## SM 35:4;O2

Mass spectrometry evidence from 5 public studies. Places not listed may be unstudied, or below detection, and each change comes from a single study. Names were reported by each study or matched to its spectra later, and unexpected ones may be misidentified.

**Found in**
• superior frontal grey matter (Homo sapiens)  1 study
• superior frontal white matter (Homo sapiens)  1 study
• superior parietal grey matter (Homo sapiens)  1 study
• superior parietal white matter (Homo sapiens)  1 study
• white adipose tissue (Homo sapiens)  1 study
• liver (Mus musculus)  1 study
• liver tumor (Mus musculus)  1 study
• CD8+ T cells (Mus musculus)  1 study
• bone marrow-derived macrophages (Mus musculus)  1 study

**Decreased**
• bone marrow-derived macrophages from mice; LPS plus IFNγ vs untreated: 2.7× (n=4)